## NTH1 – Cytosolic neutral trehalase in Saccharomyces cerevisiae

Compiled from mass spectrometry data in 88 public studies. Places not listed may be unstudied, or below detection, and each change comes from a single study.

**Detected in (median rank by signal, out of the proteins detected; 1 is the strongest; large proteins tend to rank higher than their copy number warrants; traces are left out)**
* meiotic cells  no. 530 of 2600 (1 study)
* colonies  no. 700 of 2500 (1 study)
* cultured cells  no. 820 of 3200 (76 studies, middle half 640 to 1200)

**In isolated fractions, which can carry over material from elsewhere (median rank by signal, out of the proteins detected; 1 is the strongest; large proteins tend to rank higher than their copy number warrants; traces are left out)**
* cultured cells, crude membranes  no. 680 of 3500 (1 study)
* cultured cells, chromatin  no. 790 of 4300 (2 studies, 390 to 1200)
* cultured cells, 78,000 g pellet  no. 730 of 2800 (1 study)
* cultured cells, carbonate-washed membranes  no. 850 of 2900 (1 study)

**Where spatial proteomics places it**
* cytosol  yeast cells

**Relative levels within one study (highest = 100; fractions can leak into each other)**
* fractions of cultured cells: whole 100, crude membranes 99, carbonate-washed membranes 78, ER membranes, Rtn1 immunoisolation 42
* fractions of cultured cells: 30 kDa filter retentate 100, 100 kDa filter retentate 71, 50 kDa filter retentate 42
* fractions of cultured cells: 78,000 g pellet 100, 24,000 g pellet 46, cytosol 44, 12,000 g pellet 30, down to 1,000 g pellet 17

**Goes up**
* tunicamycin (4 h) vs untreated, in wild-type Saccharomyces cerevisiae cells grown in SCD medium: 4.6× (n=4)
* rpn4 deletion vs wild type, both untreated, in wild-type Saccharomyces cerevisiae cells grown in SCD medium: 2.2× (n=4)
* tunicamycin (4 h) vs untreated, in rpn4 deletion cells, in wild-type Saccharomyces cerevisiae cells grown in SCD medium: 2.1× (n=4)
* 37 °C for 30 min vs 25 °C, in Saccharomyces cerevisiae cultures (total lysate): 2.5× (n=3)
* 42 °C for 30 min vs 25 °C, in Saccharomyces cerevisiae cultures (total lysate): 3× (n=3)
* 37 °C for 30 min vs 25 °C, in soluble fraction of Saccharomyces cerevisiae cultures: 2.1× (n=6)
* 42 °C for 30 min vs 25 °C, in soluble fraction of Saccharomyces cerevisiae cultures: 1.6× (n=6); this study has 3 more such comparisons
* nitrogen limitation (C/N 50) vs carbon limitation, in Saccharomyces cerevisiae chemostat cultures at dilution rate 0.2 per hour: 1.5× (n=2)
* 42 °C for 60 min vs 25 °C, wild type, in Saccharomyces cerevisiae cells: 17× (n=3)
* 37 °C for 60 min vs 25 °C, wild type, in Saccharomyces cerevisiae cells: 4.4× (n=2)
* 42 °C for 60 min vs 25 °C, Hsf1-depleted Msn2/4-deleted cells, in Saccharomyces cerevisiae cells: 13× (n=3)
* 37 °C for 60 min vs 25 °C, Hsf1-depleted Msn2/4-deleted cells, in Saccharomyces cerevisiae cells: 23× (n=3)
* 42 °C for 30 min vs 25 °C, control strain, in Saccharomyces cerevisiae anchor-away strain cells: 4.6× (n=3)
* ubc4 deletion vs wild type, in exponentially growing Saccharomyces cerevisiae W303 cells in YEPD medium at 25 °C: 1.3× (n=3)
* 41°C for 4 h vs 25°C, in wild-type, in Saccharomyces cerevisiae BY4741 cells grown in YPD: 2.7× (n=3)
* heat stress (39 C) vs unstressed, in formaldehyde cross-linked total lysate (low-speed clarified) of Saccharomyces cerevisiae cells expressing Myc-tagged Tpk3: 2.5× (n=3)
* heat stress (39 C) vs unstressed, supernatant fraction, in high-speed sedimentation fractions of cross-linked lysate of Saccharomyces cerevisiae cells expressing Myc-tagged Tpk3: 1.8× (n=3)
* 2 h glycerol at 37°C vs glucose, wild type, in Saccharomyces cerevisiae BY4741 cells: 3.4× (n=4)
* 8 mM DTT (2 h) vs untreated, in whole-cell homogenate of Saccharomyces cerevisiae (strain SSY122) cells grown in SCD medium: 2.9× (n=3)
* 2 ug/ml tunicamycin (3 h) vs untreated, in whole-cell homogenate of Saccharomyces cerevisiae (strain SSY122) cells grown in SCD medium: 3.9× (n=3)
* ethanol vs glucose as carbon source, wild type, in Saccharomyces cerevisiae cells: 2.9× (n=4)
* prior heat shock vs no heat shock, 1 h glucose starvation, in haploid Saccharomyces cerevisiae cells grown in SCD medium: 1.9× (n=4)
* prior heat shock vs no heat shock, 20 h glucose starvation, in haploid Saccharomyces cerevisiae cells grown in SCD medium: 1.7× (n=4)
* prior heat shock vs no heat shock, 1 h glucose starvation with antimycin A, in haploid Saccharomyces cerevisiae cells grown in SCD medium: 2.3× (n=4)
* prior heat shock vs no heat shock, 20 h glucose starvation with antimycin A, in haploid Saccharomyces cerevisiae cells grown in SCD medium: 2.2× (n=4)
* 37 °C vs 23 °C in wild type, in mitochondria isolated from Saccharomyces cerevisiae YPH499 cells: 1.8× (n=4)

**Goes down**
* whi2 deletion vs wild type, in Saccharomyces cerevisiae P1 strain colonies grown 4 days on GMA medium: 1.5× (n=3)
* psr1 psr2 double deletion vs wild type, in Saccharomyces cerevisiae P1 strain colonies grown 4 days on GMA medium: 1.7× (n=3)
* Hsf1 depletion with Msn2/Msn4 deletion vs wild type, at 37 °C for 60 min, in Saccharomyces cerevisiae cells: 2.7× (n=3)
* Hsf1 depletion with Msn2/Msn4 deletion vs wild type, at 42 °C for 60 min, in Saccharomyces cerevisiae cells: 13× (n=3)
* Hsf1 depletion with Msn2/Msn4 deletion vs wild type, at 25 °C, in Saccharomyces cerevisiae cells: 3.1× (n=3)
* Hsf1 depletion with Msn2/Msn4 deletion vs control strain, at 37 °C for 30 min, in Saccharomyces cerevisiae anchor-away strain cells: 3.8× (n=3)
* Hsf1 depletion with Msn2/Msn4 deletion vs control strain, at 42 °C for 30 min, in Saccharomyces cerevisiae anchor-away strain cells: 5× (n=3)

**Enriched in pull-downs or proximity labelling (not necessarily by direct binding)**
* GFP-Atg11 pull-down vs GFP alone, in anti-GFP pull-downs from phosphate-starved Saccharomyces cerevisiae cells: 23× (n=4)

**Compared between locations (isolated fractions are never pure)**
* pellet vs supernatant fraction, unstressed, in high-speed sedimentation fractions of cross-linked lysate of Saccharomyces cerevisiae cells expressing Myc-tagged Tpk3: 7.8× lower (n=3)

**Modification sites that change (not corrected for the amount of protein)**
* S186 phosphorylation (P32356): rapamycin for 1 h vs untreated, in npr1 deletion cells, in Saccharomyces cerevisiae cells grown in synthetic dextrose complete medium: 1.9× higher (n=3)
* S20 phosphorylation (P32356): rapamycin for 1 h vs untreated, in npr1 deletion cells, in Saccharomyces cerevisiae cells grown in synthetic dextrose complete medium: 1.6× lower (n=3)
* S20 phosphorylation (P32356): nitrogen starvation vs exponential growth, wild type, in Saccharomyces cerevisiae wild-type cells grown in synthetic dextrose complete medium: 1.6× lower (n=6)
* S20 phosphorylation (P32356): starvation vs exponential growth, in Saccharomyces cerevisiae BY4741 cells: 1.7× lower (n=2)
* S402 phosphorylation (P32356): rapamycin for 1 h vs untreated, in npr1 deletion cells, in Saccharomyces cerevisiae cells grown in synthetic dextrose complete medium: 1.7× higher (n=3)
* S60 phosphorylation (P32356): nitrogen starvation vs exponential growth, wild type, in Saccharomyces cerevisiae wild-type cells grown in synthetic dextrose complete medium: 1.6× lower (n=6)
* S66 phosphorylation (P32356): rapamycin for 1 h vs untreated, in npr1 deletion cells, in Saccharomyces cerevisiae cells grown in synthetic dextrose complete medium: 2× higher (n=3)
* S83 phosphorylation (P32356): starvation vs exponential growth, in Saccharomyces cerevisiae BY4741 cells: 1.7× higher (n=2)
* T217 phosphorylation (P32356): rapamycin for 1 h vs untreated, in npr1 deletion cells, in Saccharomyces cerevisiae cells grown in synthetic dextrose complete medium: 1.7× higher (n=3)
* T58 phosphorylation (P32356): rapamycin for 1 h vs untreated, in npr1 deletion cells, in Saccharomyces cerevisiae cells grown in synthetic dextrose complete medium: 3.3× higher (n=3)
* T58 phosphorylation (P32356): 8 days of starvation vs exponential growth, both untreated, in Saccharomyces cerevisiae cells grown in SD medium: quantified only in day 8 untreated (n=3)
* T58 phosphorylation (P32356): starvation vs exponential growth, in Saccharomyces cerevisiae BY4741 cells: 5.7× higher (n=2)